# At5g48380 (Probably inactive leucine-rich repeat receptor-like protein kinase At5g48380) in Arabidopsis thaliana

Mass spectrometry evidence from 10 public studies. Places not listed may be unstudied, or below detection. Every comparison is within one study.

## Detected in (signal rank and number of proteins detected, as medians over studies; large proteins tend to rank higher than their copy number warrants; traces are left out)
- root	rank 3100 of 7100 (2 studies, 2900 to 3300)
- whole plant	rank 3900 of 7500 (2 studies, 2500 to 5300)
- seed	rank 4000 of 7800 (1 study)

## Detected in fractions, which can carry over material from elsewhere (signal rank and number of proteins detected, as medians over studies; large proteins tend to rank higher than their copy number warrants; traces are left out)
- cultured cells, clathrin-coated vesicles	rank 620 of 3400 (1 study)
- root, plasma membrane	rank 1000 of 4800 (1 study)

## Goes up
- pNHP1 line vs wild type, in leaves of 28-day-old Arabidopsis thaliana plants: 3.2× (n=3)
- pNHP2 line vs wild type, in leaves of 28-day-old Arabidopsis thaliana plants: 2.9× (n=3)
- snap33-1 mutant vs wild type, in 12-day-old Arabidopsis thaliana seedlings: 2.1× (n=3)
- nitrogen starvation vs control with nitrogen, in Arabidopsis thaliana Col-0 plants: quantified only in nitrogen starvation (n=4)
- nitrogen starvation vs control with nitrogen, in atg5 knockout, in Arabidopsis thaliana plants: 5× (n=4)
- nitrogen starvation vs control with nitrogen, in atg7 knockout, in Arabidopsis thaliana plants: quantified only in atg7 N starvation (n=4)

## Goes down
- 10 mM KNO3 vs 1 mM KNO3, in anac mutant, in roots of 11-day-old Arabidopsis thaliana seedlings: 1.5× (n=3)